Title: tubgcp2.L Gamma-tubulin complex component in Xenopus laevis

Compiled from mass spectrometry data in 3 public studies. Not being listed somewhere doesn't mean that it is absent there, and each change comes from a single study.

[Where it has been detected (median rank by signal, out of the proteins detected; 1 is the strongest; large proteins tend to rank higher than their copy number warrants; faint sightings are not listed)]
- oocytes | #1800 of 5100 (1 study)

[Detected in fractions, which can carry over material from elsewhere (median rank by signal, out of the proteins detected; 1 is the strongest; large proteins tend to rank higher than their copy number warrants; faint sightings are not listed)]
- egg extract, sucrose gradient fraction | #280 of 2000 (1 study)

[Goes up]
- dexamethasone (48 h) vs not induced — Xenopus laevis A6-MCI kidney epithelial cells (inducible Multicilin) — 1.6-fold (n=3)
- dexamethasone (72 h) vs not induced — Xenopus laevis A6-MCI kidney epithelial cells (inducible Multicilin) — 1.6-fold (n=3)